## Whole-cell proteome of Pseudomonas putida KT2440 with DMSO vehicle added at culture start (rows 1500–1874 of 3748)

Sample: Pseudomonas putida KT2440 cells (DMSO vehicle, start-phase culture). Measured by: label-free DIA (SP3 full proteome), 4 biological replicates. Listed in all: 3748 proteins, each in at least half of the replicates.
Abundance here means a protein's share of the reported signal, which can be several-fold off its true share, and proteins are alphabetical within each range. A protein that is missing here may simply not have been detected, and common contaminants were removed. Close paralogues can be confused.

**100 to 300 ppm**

| gene name | protein name |
| --- | --- |
| adhB | Alcohol dehydrogenase cytochrome c subunit |
| aguA | Agmatine deiminase |
| aruH | Aminotransferase |
| atoA | 3-oxoadipate CoA-transferase |
| benB | Benzoate 1,2-dioxygenase subunit beta |
| cti | Esterified fatty acid cis/trans isomerase |
| dnaB | Replicative DNA helicase |
| erpA | Iron-sulfur cluster insertion protein ErpA |
| fau | 5-formyltetrahydrofolate cyclo-ligase |
| flgH | Flagellar L-ring protein |
| frmC | S-formylglutathione hydrolase |
| fruB | phosphoenolpyruvate--protein phosphotransferase |
| glpR | DNA-binding transcriptional repressor-GlpR-glycerol-3-phosphate |
| hmgC | Maleylacetoacetate isomerase |
| hprA | Glycerate dehydrogenase |
| hyi | Hydroxypyruvate isomerase |
| mdh | Probable malate dehydrogenase |
| mexT | Transcriptional regulator MexT |
| mgtC | Protein MgtC |
| msrC | Free methionine-(R)-sulfoxide reductase |
| opdP | Glycine-glutamate dipeptide porin |
| PP_0285 | Probable Fe(2+)-trafficking protein |
| PP_0544 | Ethanolamine transporter |
| PP_0574 | DNA-binding response regulator, LuxR family |
| PP_0694 | Chromosome partitioning protein |
| PP_1056 | Iron-chelator utilization protein |
| PP_1078 | ABC transporter, ATP-binding protein |
| PP_1128 | OmpA family protein |
| PP_1144 | Diguanylate phosphodiesterase |
| PP_1232 | Putative beta-barrel assembly-enhancing protease |
| PP_1658 | Nucleoprotein/polynucleotide-associated enzyme |
| PP_1779 | Lipopolysaccharide ABC export system, ATP-binding protein |
| PP_1863 | Transcriptional regulator, LysR family |
| PP_1865 | Transposase |
| PP_2003 | Lipoprotein |
| PP_2474 | Glutathione S-transferase family protein |
| PP_2685 | Peptidase |
| PP_3133 | Oxidoreductase |
| PP_3312 | Heat shock protein |
| PP_3316 | Chaperone-associated ATPase |
| PP_3825 | DUF1883 domain-containing protein |
| PP_4017 | JmjC domain-containing protein |
| PP_4197 | Transcriptional regulator, GntR family |
| PP_4421 | Aminotransferase |
| PP_4780 | Acyl-CoA dehydrogenase |
| PP_4833 | SURF1 domain protein |
| PP_5090 | Cell division protein |
| PP_5329 | Phosphate-binding protein |
| PP_5658 | Uncharacterized protein |
| prfA | Peptide chain release factor 1 |
| queF | NADPH-dependent 7-cyano-7-deazaguanine reductase |
| rlmB | 23S rRNA (guanosine-2'-O-)-methyltransferase RlmB |
| rlmH | Ribosomal RNA large subunit methyltransferase H |
| rpoE | RNA polymerase sigma factor |
| rsmA | Ribosomal RNA small subunit methyltransferase A |
| soxB | Sarcosine oxidase subunit beta |
| surE | 5'-nucleotidase SurE |
| waaC | ADP-heptose:LPS heptosyltransferase I |
| waaG | Lipopolysaccharide glucosyltransferase I |
| yhjE | Inner membrane metabolite transport protein YhjE |
| yrpB | 2-nitropropane dioxygenase |

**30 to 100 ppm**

| gene | protein name |
| --- | --- |
| aceK | Isocitrate dehydrogenase kinase/phosphatase |
| acoB | Acetoin:2,6-dichlorophenolindophenol oxidoreductase subunit beta |
| alkT | Rubredoxin-NAD(+) reductase |
| argE | Acetylornithine deacetylase |
| aroE | Shikimate dehydrogenase (NADP(+)) |
| aroP-I | Aromatic amino acid transport protein |
| betI | HTH-type transcriptional regulator BetI |
| betT-III | Choline/carnitine/betaine transporter BetTC |
| betX | Choline / betaine / carnitine ABC transporter-substrate binding protein BetX |
| bioH | Pimeloyl-[acp] methyl ester esterase |
| birA | Bifunctional ligase/repressor BirA |
| calB | Aldehyde dehydrogenase |
| ccmF | Holocytochrome c synthetase |
| clpS | ATP-dependent Clp protease adapter protein ClpS |
| cobC | threonine-phosphate decarboxylase |
| copR-II | Transcriptional activator protein |
| cpoB | Cell division coordinator CpoB |
| csiR | DNA-binding transcriptional repressor |
| cumA | Multicopper oxidase |
| cysQ | 3'(2'),5'-bisphosphate nucleotidase CysQ |
| cysW | Sulfate ABC transporter, inner membrane subunit CysW |
| dadA2 | D-amino acid dehydrogenase 2 |
| dadX | Alanine racemase, catabolic |
| dctA | C4-dicarboxylate transport protein |
| dctD-I | C4-dicarboxylate transport transcriptional regulatory protein |
| dedD | Cell division protein |
| degS | Probable periplasmic serine endoprotease DegP-like |
| dgt | Deoxyguanosinetriphosphate triphosphohydrolase-like protein |
| dnaQ | DNA polymerase III subunit epsilon |
| dnaX | DNA polymerase III subunit gamma/tau |
| dppF | Dipeptide ABC transporter, binding subunit |
| dxr | 1-deoxy-D-xylulose 5-phosphate reductoisomerase |
| estC | Carboxylesterase |
| estP | Esterase EstP |
| eutB | Ethanolamine ammonia-lyase large subunit |
| eutC | Ethanolamine ammonia-lyase small subunit |
| fadBA | 3-hydroxyacyl-CoA dehydrogenase type-2 |
| fbpA | Iron(III) iron ABC transporter, periplasmic iron-binding protein |
| fdx | 2Fe-2S ferredoxin |
| flhA | Flagellar biosynthesis protein FlhA |
| fnrA | DNA-binding transcriptional dual regulator |
| ftsX | Cell division protein FtsX |
| gatC | Aspartyl/glutamyl-tRNA(Asn/Gln) amidotransferase subunit C |
| gbcA | Glycine-betaine dioxygenase subunit |
| gbcB | Glycine-betaine dioxygenase subunit |
| gcdH | Glutaryl-CoA dehydrogenase |
| glgA | Glycogen synthase |
| glnQ | Glutamine transport ATP-binding protein GlnQ |
| gmhA | Phosphoheptose isomerase |
| greB | Transcription elongation factor GreB |
| grxD | Glutaredoxin |
| gstB | Glutathione S-transferase reducing arsenate to arsenite |
| hexR | HTH-type transcriptional regulator HexR |
| hmp | Flavohemoprotein |
| hsdS | Type I restriction-modification system, S subunit |
| htpX | Protease HtpX |
| hutC | Histidine utilization repressor |
| iorA-II | Isoquinoline 1-oxidoreductase subunit alpha |
| ispF | 2-C-methyl-D-erythritol 2,4-cyclodiphosphate synthase |
| kdpD | histidine kinase |
| kup | Probable potassium transport system protein Kup |
| ldh | Leucine dehydrogenase |
| lipB | Octanoyltransferase |
| livF-I | High-affinity branched-chain amino acid transport ATP-binding protein |
| lolB | Outer-membrane lipoprotein LolB |
| lolC | LolC |
| lolE | Lipoprotein releasing system, permease protein |
| lptC | Lipopolysaccharide export system protein LptC |
| lpxB | Lipid-A-disaccharide synthase |
| lpxH | UDP-2,3-diacylglucosamine hydrolase |
| lrp | DNA-binding transcriptional dual regulator, leucine-binding |
| mazG | Modified nucleoside triphosphate pyrophosphohydrolase |
| mdtA | Multidrug efflux transport system-putative membrane fusion protein |
| mgtE | Magnesium transporter MgtE |
| miaA | tRNA dimethylallyltransferase |
| mltF | Membrane-bound lytic murein transglycosylase F |
| mnmE | tRNA modification GTPase MnmE |
| moaC | Cyclic pyranopterin monophosphate synthase |
| moaE | Molybdopterin synthase catalytic subunit |
| mrdA-II | Peptidoglycan D,D-transpeptidase MrdA |
| murB | UDP-N-acetylenolpyruvoylglucosamine reductase |
| mutL | DNA mismatch repair protein MutL |
| mutM | Formamidopyrimidine-DNA glycosylase |
| nadA | Quinolinate synthase |
| nhaP2 | K(+)/H(+) antiporter NhaP2 |
| nicR | HTH-type transcriptional repressor NicR |
| nnrD | ADP-dependent (S)-NAD(P)H-hydrate dehydratase |
| nrdR | Transcriptional repressor NrdR |
| nudE | ADP-sugar pyrophosphorylase |
| nudJ | Phosphatase NudJ |
| nudL | NUDIX hydrolase with low 3-phosphohydroxypyruvate phosphatase activity |
| nuoN | NADH-quinone oxidoreductase subunit N |
| opdH | Tricarboxylate-specific outer membrane porin |
| oprC | Outer membrane copper receptor OprC |
| paaX | DNA-binding transcriptional repressor PaaX(Phenylacetyl-CoA) |
| pcaR | Transcription regulatory protein (Pca regulon) |
| pduO | Corrinoid adenosyltransferase |
| pdxA | 4-hydroxythreonine-4-phosphate dehydrogenase |
| pfpI | Protease PfpI |
| phaB | Poly(3-hydroxyalkanoate) depolymerase |
| phhA | Phenylalanine-4-hydroxylase |
| phoU | Phosphate-specific transport system accessory protein PhoU |
| pitB | Phosphate transporter |
| potF-II | Putrescine-binding periplasmic protein |
| potF-IV | Putrescine-binding periplasmic protein |
| PP_0063 | Lipid A biosynthesis lauroyl acyltransferase |
| PP_0064 | Uncharacterized protein |
| PP_0087 | DUF1161 domain-containing protein |
| PP_0091 | Lipoprotein |
| PP_0142 | Intermembrane phospholipid transport system permease protein MlaE |
| PP_0178 | Efflux pump |
| PP_0201 | YbaK/aminoacyl-tRNA synthetase-associated domain-containing protein |
| PP_0215 | Response regulator |
| PP_0249 | Putative ATP-dependent zinc protease domain-containing protein |
| PP_0288 | Oxalate/formate antiporter |
| PP_0299 | Uncharacterized protein |
| PP_0308 | Dipeptidase |
| PP_0335 | Glutathione S-transferase family protein |
| PP_0430 | Nitronate monooxygenase domain-containing protein |
| PP_0500 | dTDP-4-dehydrorhamnose reductase |
| PP_0505 | DUF3299 domain-containing protein |
| PP_0512 | Lipoprotein |
| PP_0577 | DUF4136 domain-containing protein |
| PP_0614 | N-carbamoyl-beta-alanine amidohydrolase/allantoine amidohydrolase 1 |
| PP_0651 | Acetyltransferase, GNAT family |
| PP_0749 | Uncharacterized protein |
| PP_0769 | Sensor histidine kinase |
| PP_0779 | Methyl-accepting chemotaxis transducer/sensory box protein |
| PP_0802 | Chemotaxis protein |
| PP_0805 | Outer membrane efflux protein |
| PP_0830 | Acetyltransferase, GNAT family |
| PP_0887 | histidine kinase |
| PP_0891 | Lipid/polyisoprenoid-binding YceI-like domain-containing protein |
| PP_0894 | SnoaL-like domain-containing protein |
| PP_0907 | RND efflux membrane fusion protein-related protein |
| PP_0982 | Lipopolysaccharide export system permease protein LptF |
| PP_1067 | histidine kinase |
| PP_1087 | Outer membrane protein, OmpA family |
| PP_1118 | Recombinase-related protein |
| PP_1207 | HIT domain-containing protein |
| PP_1218 | Acyl-CoA thioesterase |
| PP_1262 | LysR family transcriptional regulator |
| PP_1289 | UPF0246 protein PP_1289 |
| PP_1313 | Transcriptional regulator, AraC family |
| PP_1369 | DUF2334 domain-containing protein |
| PP_1406 | DUF4917 domain-containing protein |
| PP_1475 | CAIB/BAIF family protein |
| PP_1476 | YaeQ family protein |
| PP_1492 | histidine kinase |
| PP_1498 | Lipoprotein |
| PP_1510 | Carboxyvinyl-carboxyphosphonate phosphorylmutase |
| PP_1516 | RND membrane fusion protein |
| PP_1631 | AMP nucleosidase |
| PP_1666 | DUF2066 domain-containing protein |
| PP_1717 | Uncharacterized protein |
| PP_1722 | ABC transporter, ATP-binding protein |
| PP_1737 | ABC transporter |
| PP_1806 | Arabinose 5-phosphate isomerase |
| PP_1878 | Uncharacterized protein |
| PP_1946 | Oxidoreductase, short chain dehydrogenase/reductase family |
| PP_1968 | TetR family transcriptional regulator |
| PP_1980 | Acyl-CoA thioesterase |
| PP_2002 | Enzyme |
| PP_2027 | Protein BatD |
| PP_2103 | Uncharacterized protein |
| PP_2107 | Glutaredoxin |
| PP_2161 | Chromosome partitioning protein ParA |
| PP_2175 | 3-oxoacyl-(Acyl-carrier-protein) reductase |
| PP_2223 | Uncharacterized protein |
| PP_2247 | Endoribonuclease |
| PP_2309 | Terminase |
| PP_2323 | N-acetyltransferase domain-containing protein |
| PP_2330 | ATP-grasp domain-containing protein |
| PP_2354 | histidine kinase |
| PP_2381 | Uncharacterized protein |
| PP_2437 | Acyl-CoA dehydrogenase |
| PP_2449 | SPOR domain-containing protein |
| PP_2461 | Transcriptional regulator |
| PP_2533 | D-isomer specific 2-hydroxyacid dehydrogenase family protein |
| PP_2552 | DOPA decarboxylase |
| PP_2569 | Metabolite MFS transporter, MHS family |
| PP_2573 | VOC domain-containing protein |
| PP_2601 | Transcriptional regulator, IclR family |
| PP_2646 | DUF2493 domain-containing protein |
| PP_2710 | Biliverdin-producing heme oxygenase |
| PP_2737 | Oxidoreductase, short-chain dehydrogenase/reductase family |
| PP_2884 | XRE family transcriptional regulator |
| PP_2906 | histidine kinase |
| PP_3092 | Type IV / VI secretion system DotU domain-containing protein |
| PP_3132 | Polysaccharide transporter |
| PP_3142 | Sugar transferase |
| PP_3150 | Helicase |
| PP_3186 | Aminopyrimidine aminohydrolase |
| PP_3227 | Transcriptional regulator, LysR family |
| PP_3236 | Lipoprotein OprI |
| PP_3241 | DUF4142 domain-containing protein |
| PP_3292 | Uncharacterized protein |
| PP_3321 | DUF4440 domain-containing protein |
| PP_3359 | Hydroxycinnamic acid degradation regulator |
| PP_3361 | Aminotransferase |
| PP_3364 | histidine kinase |
| PP_3384 | Gluconate 2-dehydrogenase gamma subunit |
| PP_3441 | BioF2-like acetyltransferase domain-containing protein |
| PP_3444 | Glyoxalase family protein |
| PP_3445 | DUF1173 domain-containing protein |
| PP_3509 | Bleomycin resistance protein |
| PP_3542 | DUF3203 domain-containing protein |
| PP_3546 | histidine kinase |
| PP_3629 | PhnB-like domain-containing protein |
| PP_3644 | Monooxygenase subunit |
| PP_3663 | GGDEF domain protein |
| PP_3779 | Transcriptional regulator, LysR family |
| PP_3834 | non-specific serine/threonine protein kinase |
| PP_4041 | Glycoside hydrolase |
| PP_4148 | Inner membrane ABC transporter permease protein |
| PP_4163 | DUF4892 domain-containing protein |
| PP_4249 | KANL3/Tex30 alpha/beta hydrolase-like domain-containing protein |
| PP_4260 | FixH family protein |
| PP_4289 | Cytochrome c domain-containing protein |
| PP_4293 | Nucleoside-specific outer membrane channel protein Tsx |
| PP_4308 | Transcriptional regulator, AsnC family |
| PP_4423 | N-alpha-acetyl diaminobutyric acid deacetylase DoeB |
| PP_4470 | Transcriptional regulator (Arc domain-containing) |
| PP_4513 | Selenoprotein |
| PP_4515 | Transcriptional regulator, MarR family |
| PP_4562 | Uncharacterized protein |
| PP_4575 | Urea amidolyase-related protein |
| PP_4601 | Transcriptional regulator, LysR family |
| PP_4738 | Uncharacterized protein |
| PP_4775 | Glycine zipper family protein |
| PP_4799 | Muramoyltetrapeptide carboxypeptidase |
| PP_4813 | PAP2 family protein/DedA family protein |
| PP_4860 | Mannose-6-phosphate isomerase |
| PP_4888 | Methyl-accepting chemotaxis transducer |
| PP_4920 | Lipoprotein |
| PP_4933 | Metal ABC transporter ATPase |
| PP_4940 | Glycosyltransferase |
| PP_4942 | GNAT family N-acetyltransferase |
| PP_4950 | Metalloprotease TldD/E C-terminal domain-containing protein |
| PP_4987 | Chemotaxis protein |
| PP_5002 | Gamma-butyrobetaine hydroxylase-like N-terminal domain-containing protein |
| PP_5034 | Uncharacterized 21.2 kDa protein in hutC 3'region |
| PP_5057 | Peptidase, M23/M37 family |
| PP_5100 | dITP/XTP pyrophosphatase |
| PP_5144 | NRDE family protein |
| PP_5147 | Hydrolase, haloacid dehalogenase-like family |
| PP_5152 | SdiA-regulated domain-containing protein |
| PP_5201 | UPF0149 protein PP_5201 |
| PP_5212 | Oxidoreductase, iron-sulfur-binding |
| PP_5229 | DUF484 family protein |
| PP_5305 | Epimerase/dehydratase-related protein |
| PP_5344 | Acetyltransferase |
| PP_5400 | IrrE N-terminal-like domain-containing protein |
| PP_5432 | DUF2789 domain-containing protein |
| PP_5439 | Uncharacterized protein |
| PP_5464 | Uncharacterized protein |
| PP_5469 | SAM-dependent methyltransferase |
| PP_5477 | Uncharacterized protein |
| PP_5516 | Uncharacterized protein |
| PP_5525 | Secreted protein |
| PP_5578 | DUF4303 domain-containing protein |
| PP_5596 | Uncharacterized protein |
| PP_5703 | Type 3 effector HopPmaJ |
| pqqE | PqqA peptide cyclase |
| pstB2 | Phosphate import ATP-binding protein PstB 2 |
| pstS | Phosphate-binding protein PstS |
| purU-I | Formyltetrahydrofolate deformylase |
| putP | Sodium/proline symporter |
| puuE | Allantoinase |
| pvdN | Pyoverdine biosynthesis related protein |
| pyrF | Orotidine 5'-phosphate decarboxylase |
| radA | DNA repair protein RadA |
| recR | Recombination protein RecR |
| rluA | Pseudouridine synthase |
| rluC | Pseudouridine synthase |
| rmuC | DNA recombination limiting inversions protein |
| rseP | Zinc metalloprotease |
| rsmB | Ribosomal RNA small subunit methyltransferase B |
| sahR | Transcriptional regulator of methionine metabolism |
| sbcC | Exonuclease SbcC |
| sctC | Sulfur compound ABC transporter-ATP-binding subunit |
| sstT | Serine/threonine transporter SstT |
| tam | Trans-aconitate methyltransferase |
| tatD | Mg-dependent cytoplasmic DNase / RNase |
| tcdA | tRNA threonylcarbamoyladenosine dehydratase (T(6)A37 dehydratase) |
| tdcG-II | L-serine dehydratase |
| thiI | tRNA sulfurtransferase |
| thiL | Thiamine-monophosphate kinase |
| thiO | Glycine oxidase |
| tolA | Colicin S4 and filamentous phage transport system |
| tonB | Protein TonB |
| tpm | Thiopurine S-methyltransferase |
| trpF | N-(5'-phosphoribosyl)anthranilate isomerase |
| truD | tRNA pseudouridine synthase D |
| trxC | Thioredoxin 2 |
| ubiA | 4-hydroxybenzoate octaprenyltransferase |
| ubiX | Flavin prenyltransferase UbiX |
| ureE | Urease accessory protein UreE |
| urtB | Urea ABC transporter |
| urtD | Urea ABC transporter, ATP-binding protein |
| uvrB | UvrABC system protein B |
| uvrD | DNA 3'-5' helicase |
| waaP | Lipopolysaccharide core heptose(I) kinase |
| wbpM | Polysaccharide biosynthesis protein |
| xseA | Exodeoxyribonuclease 7 large subunit |
| yafJ | Amidotransferase |
| ycfH | tRNA D-aminoacylase |
| yeaE | Methylglyoxal reductase |
| yejF | Microcin C transporter-ATP binding subunit |
| yfiH | Purine nucleoside phosphorylase |
| yheS | Of ABC superfamily informational factor: ATP-binding components |
| yjbB | Na+/Pi-cotransporter |
| yqhD | Alcohol dehydrogenase, NAD(P)-dependent |
| zwfB | Glucose-6-phosphate 1-dehydrogenase |